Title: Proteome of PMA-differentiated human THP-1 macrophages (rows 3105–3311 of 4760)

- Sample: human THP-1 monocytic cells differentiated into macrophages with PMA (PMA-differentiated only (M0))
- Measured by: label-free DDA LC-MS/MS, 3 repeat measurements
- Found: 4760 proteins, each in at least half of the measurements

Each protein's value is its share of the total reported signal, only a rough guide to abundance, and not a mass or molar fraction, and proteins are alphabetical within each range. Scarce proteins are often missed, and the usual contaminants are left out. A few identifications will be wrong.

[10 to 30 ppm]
- Aftiphilin (AFTPH)
- Serine/threonine-protein phosphatase 6 regulatory ankyrin repeat subunit B (ANKRD44)
- BPTF-associated chromatin complex component 1 (BACC1)
- Integrator complex assembly factor BRAT1 (BRAT1)
- Centromere protein V (CENPV)
- Clustered mitochondria protein homolog (CLUH)
- N(G),N(G)-dimethylarginine dimethylaminohydrolase 1 (DDAH1)
- Disks large-associated protein 4 (DLGAP4)
- Exocyst complex component 8 (EXOC8)
- Exosome complex component RRP40 (EXOSC3)
- Fragile X messenger ribonucleoprotein 1 (FMR1)
- Forkhead box protein J3 (FOXJ3)
- EKC/KEOPS complex subunit GON7 (GON7)
- Heat shock 70 kDa protein 13 (HSPA13)
- Interleukin-1 receptor-associated kinase 4 (IRAK4)
- Protein ITPRID2 (ITPRID2)
- Inner nuclear membrane protein Man1 (LEMD3)
- E3 ubiquitin-protein transferase MAEA (MAEA)
- Mitogen-activated protein kinase kinase kinase 4 (MAP3K4)
- Large ribosomal subunit protein uL23m (MRPL23)
- Large ribosomal subunit protein bL27m (MRPL27)
- Large ribosomal subunit protein mL65 (MRPS30)
- Cytoplasmic protein NCK2 (NCK2)
- NADH dehydrogenase [ubiquinone] 1 beta subcomplex subunit 1 (NDUFB1)
- NADH dehydrogenase [ubiquinone] iron-sulfur protein 7, mitochondrial (NDUFS7)
- Transcriptional repressor NF-X1 (NFX1)
- Nuclear transcription factor Y subunit gamma (NFYC)
- NmrA-like family domain-containing protein 1 (NMRAL1)
- Protein OS-9 (OS9)
- PALM2-AKAP2 fusion protein (PALM2AKAP2)
- Mitochondrial import inner membrane translocase subunit TIM16 (PAM16)
- Pyruvate carboxylase, mitochondrial (PC)
- Peroxisomal membrane protein PEX14 (PEX14)
- Pleckstrin homology-like domain family A member 1 (PHLDA1)
- Protein phosphatase inhibitor 2 family member B (PPP1R2B)
- DNA primase large subunit (PRIM2)
- PH and SEC7 domain-containing protein 3 (PSD3)
- Small ribosomal subunit protein mS39 (PTCD3)
- Pyrroline-5-carboxylate reductase 3 (PYCR3)
- Rab GTPase-binding effector protein 2 (RABEP2)
- Serine/threonine-protein kinase RIO3 (RIOK3)
- Remodeling and spacing factor 1 (RSF1)
- Endophilin-B2 (SH3GLB2)
- Microtubule nucleation factor SSNA1 (SSNA1)
- TRAF family member-associated NF-kappa-B activator (TANK)
- Sigma intracellular receptor 2 (TMEM97)
- Tubulin alpha chain-like 3 (TUBAL3)
- Tubulin beta-2A chain (TUBB2A)
- U3 small nucleolar RNA-associated protein 14 homolog A (UTP14A)
- Zinc finger protein-like 1 (ZFPL1)
- MYND-type zinc finger-containing chromatin reader ZMYND8 (ZMYND8)

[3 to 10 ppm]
- Acyl-coenzyme A thioesterase 11 (ACOT11)
- Medium-chain acyl-CoA ligase ACSF2, mitochondrial (ACSF2)
- Acetyl-coenzyme A synthetase, cytoplasmic (ACSS2)
- 2-aminoethanethiol dioxygenase (ADO)
- Glycogen debranching enzyme (AGL)
- Methylmalonate-semialdehyde/malonate-semialdehyde dehydrogenase [acylating], mitochondrial (ALDH6A1)
- Anaphase-promoting complex subunit 1 (ANAPC1)
- Methylthioribulose-1-phosphate dehydratase (APIP)
- ADP-ribosylation factor-like protein 2 (ARL2)
- Sodium/potassium-transporting ATPase subunit beta-1 (ATP1B1)
- V-type proton ATPase 116 kDa subunit a 2 (ATP6V0A2)
- Breast cancer anti-estrogen resistance protein 1 (BCAR1)
- Dehydrogenase/reductase SDR family member 6 (BDH2)
- BET1 homolog (BET1)
- UPF0598 protein C8orf82 (C8orf82)
- C-C motif chemokine 5 (CCL5)
- T-complex protein 1 subunit zeta-2 (CCT6B)
- Cyclin-dependent kinase 18 (CDK18)
- Cyclin-dependent kinase 19 (CDK19)
- Charged multivesicular body protein 1b (CHMP1B)
- Charged multivesicular body protein 6 (CHMP6)
- Inhibitor of nuclear factor kappa-B kinase subunit alpha (CHUK)
- H(+)/Cl(-) exchange transporter 7 (CLCN7)
- Ceroid-lipofuscinosis neuronal protein 6 (CLN6)
- COMM domain-containing protein 3 (COMMD3)
- Cytokine receptor-like factor 3 (CRLF3)
- Catenin delta-1 (CTNND1)
- Pre-mRNA-splicing factor CWC22 homolog (CWC22)
- CWF19-like protein 1 (CWF19L1)
- Cytochrome b5 reductase 4 (CYB5R4)
- Probable ATP-dependent RNA helicase DDX47 (DDX47)
- Probable ATP-dependent RNA helicase DDX49 (DDX49)
- ATP-dependent RNA helicase DDX54 (DDX54)
- Diacylglycerol O-acyltransferase 1 (DGAT1)
- DnaJ homolog subfamily B member 12 (DNAJB12)
- Deoxynucleotidyltransferase terminal-interacting protein 1 (DNTTIP1)
- Protein dpy-30 homolog (DPY30)
- Eukaryotic translation initiation factor 2D (EIF2D)
- Epidermal growth factor receptor kinase substrate 8 (EPS8)
- Exocyst complex component 3 (EXOC3)
- Exosome complex component CSL4 (EXOSC1)
- Protein FAM114A2 (FAM114A2)
- F-BAR domain only protein 2 (FCHO2)
- NADPH:adrenodoxin oxidoreductase, mitochondrial (FDXR)
- FLYWCH family member 2 (FLYWCH2)
- Ketosamine-3-kinase (FN3KRP)
- PDZ domain-containing protein GIPC3 (GIPC3)
- Guanine nucleotide-binding protein G(I)/G(S)/G(O) subunit gamma-10 (GNG10)
- Golgin subfamily B member 1 (GOLGB1)
- Golgi membrane protein 1 (GOLM1)
- Aspartate aminotransferase, cytoplasmic (GOT1)
- Guanylate kinase (GUK1)
- 3-hydroxyanthranilate 3,4-dioxygenase (HAAO)
- Serine protease HTRA2, mitochondrial (HTRA2)
- Intraflagellar transport protein 27 homolog (IFT27)
- 2-hydroxyacyl-CoA lyase 2 (ILVBL)
- Inositol polyphosphate 1-phosphatase (INPP1)
- Integrin alpha-4 (ITGA4)
- Bifunctional arginine demethylase and lysyl-hydroxylase JMJD6 (JMJD6)
- ER lumen protein-retaining receptor 1 (KDELR1)
- RNA polymerase-associated protein LEO1 (LEO1)
- Leukocyte immunoglobulin-like receptor subfamily B member 2 (LILRB2)
- Leukocyte immunoglobulin-like receptor subfamily B member 4 (LILRB4)
- LIM domain kinase 1 (LIMK1)
- VIP36-like protein (LMAN2L)
- Core histone macro-H2A.2 (MACROH2A2)
- Mannosyl-oligosaccharide 1,2-alpha-mannosidase IA (MAN1A1)
- Mini-chromosome maintenance complex-binding protein (MCMBP)
- Midasin (MDN1)
- Methyl-CpG-binding protein 2 (MECP2)
- Myocyte-specific enhancer factor 2C (MEF2C)
- Microfibrillar-associated protein 1 (MFAP1)
- Sodium-dependent lysophosphatidylcholine symporter 1 (MFSD2A)
- Methylmalonyl-CoA mutase, mitochondrial (MMUT)
- MOB kinase activator 3A (MOB3A)
- Mitochondrial pyruvate carrier 2 (MPC2)
- Small ribosomal subunit protein bS6m (MRPS6)
- Ribosome-recycling factor, mitochondrial (MRRF)
- NAD kinase (NADK)
- Glutamine-dependent NAD(+) synthetase (NADSYN1)
- Neuronal calcium sensor 1 (NCS1)
- Protein NDRG3 (NDRG3)
- Neuroguidin (NGDN)
- Nucleolar protein 10 (NOL10)
- Nucleolar protein 6 (NOL6)
- Neurogenic locus notch homolog protein 2 (NOTCH2)
- 5'-nucleotidase (NT5E)
- Mitochondrial inner membrane protein OXA1L (OXA1L)
- Oxidation resistance protein 1 (OXR1)
- Proton-activated chloride channel (PACC1)
- Protein mono-ADP-ribosyltransferase PARP4 (PARP4)
- Ethanolamine-phosphate cytidylyltransferase (PCYT2)
- Chronophin (PDXP)
- Phosphatidylinositol 3-kinase regulatory subunit beta (PIK3R2)
- Proteolipid protein 2 (PLP2)
- Probable thioesterase PNKD (PNKD)
- Polymerase delta-interacting protein 2 (POLDIP2)
- DNA-directed RNA polymerase I subunit RPA34 (POLR1G)
- DNA-directed RNA polymerase II subunit RPB9 (POLR2I)
- Inositol hexakisphosphate and diphosphoinositol-pentakisphosphate kinase 2 (PPIP5K2)
- Serine/threonine-protein phosphatase PP1-gamma catalytic subunit (PPP1CC)
- Phosphoribosyl pyrophosphate synthase-associated protein 1 (PRPSAP1)
- Proteasome assembly chaperone 1 (PSMG1)
- RAF proto-oncogene serine/threonine-protein kinase (RAF1)
- RalA-binding protein 1 (RALBP1)
- E3 ubiquitin-protein ligase RBBP6 (RBBP6)
- RanBP-type and C3HC4-type zinc finger-containing protein 1 (RBCK1)
- RNA-binding protein 42 (RBM42)
- RanBP2-like and GRIP domain-containing protein 3 (RGPD3)
- Ribosomal oxygenase 1 (RIOX1)
- Regulator of microtubule dynamics protein 3 (RMDN3)
- Succinate dehydrogenase cytochrome b560 subunit, mitochondrial (SDHC)
- Protein transport protein Sec24A (SEC24A)
- Protein transport protein Sec61 subunit gamma (SEC61G)
- Selenoprotein H (SELENOH)
- Septin-8 (SEPTIN8)
- SLAM family member 8 (SLAMF8)
- Solute carrier family 12 member 9 (SLC12A9)
- Mitochondrial thiamine pyrophosphate carrier (SLC25A19)
- Adenosine 3'-phospho 5'-phosphosulfate transporter 1 (SLC35B2)
- Sorting nexin-17 (SNX17)
- Transcription factor Sp3 (SP3)
- SRSF protein kinase 1 (SRPK1)
- Double-stranded RNA-binding protein Staufen homolog 2 (STAU2)
- Syntaxin-18 (STX18)
- Synergin gamma (SYNRG)
- TGF-beta-activated kinase 1 and MAP3K7-binding protein 2 (TAB2)
- TBC1 domain family member 10B (TBC1D10B)
- Dimethyladenosine transferase 2, mitochondrial (TFB2M)
- tRNA (guanine(6)-N(2))-methyltransferase THUMP3 (THUMPD3)
- Transmembrane protein 126A (TMEM126A)
- Thiol S-methyltransferase TMT1A (TMT1A)
- Tumor necrosis factor alpha-induced protein 3 (TNFAIP3)
- Torsin-4A (TOR4A)
- Thiopurine S-methyltransferase (TPMT)
- Trafficking protein particle complex subunit 12 (TRAPPC12)
- Trafficking protein particle complex subunit 6B (TRAPPC6B)
- Cdc42-interacting protein 4 (TRIP10)
- Thyroid receptor-interacting protein 11 (TRIP11)
- Pre-rRNA-processing protein TSR1 homolog (TSR1)
- Tetratricopeptide repeat protein 4 (TTC4)
- Thioredoxin, mitochondrial (TXN2)
- Thioredoxin reductase 2, mitochondrial (TXNRD2)
- Ubiquitin-protein ligase E3C (UBE3C)
- E3 ubiquitin-protein ligase UHRF1 (UHRF1)
- U3 small nucleolar RNA-associated protein 4 homolog (UTP4)
- Vesicle-associated membrane protein-associated protein B/C (VAPB)
- Vacuolar protein sorting-associated protein 11 homolog (VPS11)
- Vacuolar protein sorting-associated protein 45 (VPS45)
- WD repeat-containing protein 44 (WDR44)
- WD repeat-containing protein 81 (WDR81)
- E3 ubiquitin-protein ligase XIAP (XIAP)
- Zinc finger MYM-type protein 3 (ZMYM3)
- Zinc finger protein 512 (ZNF512)
- E3 ubiquitin-protein ligase ZNF598 (ZNF598)
- Centromere/kinetochore protein zw10 homolog (ZW10)